Btbd18 (BTB/POZ domain-containing protein 18), Mus musculus

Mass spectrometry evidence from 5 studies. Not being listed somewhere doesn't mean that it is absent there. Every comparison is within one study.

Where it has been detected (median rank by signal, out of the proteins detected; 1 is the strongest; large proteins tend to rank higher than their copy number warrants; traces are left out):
- MEF cells — no. 1300 of 5100 (1 study)
- testis — no. 4100 of 8400 (1 study)
- ovary — no. 4200 of 7900 (1 study)

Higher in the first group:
- late 2-cell embryo vs late 1-cell embryo — mouse oocytes and preimplantation embryos — quantified only in late 2-cell (n=3)
- zygotene vs leptotene spermatocytes — sorted male germ cells from mouse testis — 2.1x (n=3)
- early pachytene vs zygotene spermatocytes — sorted male germ cells from mouse testis — 1.6x (n=3)